Homo sapiens RSPH9 – Radial spoke head protein 9 homolog [Q9H1X1]

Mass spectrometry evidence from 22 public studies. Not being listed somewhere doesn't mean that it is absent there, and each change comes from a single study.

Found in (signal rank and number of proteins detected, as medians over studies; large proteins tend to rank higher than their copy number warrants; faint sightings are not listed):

sperm — no. 350 of 2600 (9 studies, middle half 240 to 490)
nasal epithelium ALI culture — no. 450 of 4300 (1 study)
nasal epithelium ALI culture (Homo sapiens with Severe acute respiratory syndrome coronavirus 2) — no. 480 of 4300 (1 study)
upper respiratory tract swabs (Homo sapiens with Severe acute respiratory syndrome coronavirus 2) — no. 390 of 1200 (1 study)
air-liquid interface bronchial epithelial cultures (Homo sapiens with Rhinovirus C) — no. 490 of 1900 (1 study)
bronchoalveolar lavage fluid — no. 670 of 3200 (2 studies, 460 to 890)
lung airway cells — no. 480 of 1500 (1 study)
small airway — no. 690 of 2600 (1 study)
semen — no. 790 of 1800 (1 study)
honeycomb cyst airway — no. 1200 of 3500 (1 study)
testis — no. 1900 of 5700 (1 study)
bronchial epithelial cells — no. 1800 of 3700 (1 study)
iPSC-derived dopaminergic neurons — no. 5000 of 8800 (1 study)

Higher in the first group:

ELX/TEZ/IVA treatment vs baseline before treatment, in sputum of people with cystic fibrosis: 3.3-fold (n=23)

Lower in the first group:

STIL vs FOXJ1-negative epithelium, in laser-microdissected epithelial cells from human fallopian tube lesions and high-grade serous carcinoma: 3.2-fold (n=8)
p53 signature vs FOXJ1-negative epithelium, in laser-microdissected epithelial cells from human fallopian tube lesions and high-grade serous carcinoma: 3.4-fold (n=5)
large cell carcinoma vs adenocarcinoma, in early-stage non-small cell lung cancer tumours: 1.8-fold (n=22)

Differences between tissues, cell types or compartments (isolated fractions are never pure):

FOXJ1-positive vs FOXJ1-negative epithelium, in laser-microdissected epithelial cells from human fallopian tube lesions and high-grade serous carcinoma: 3-fold higher (n=25)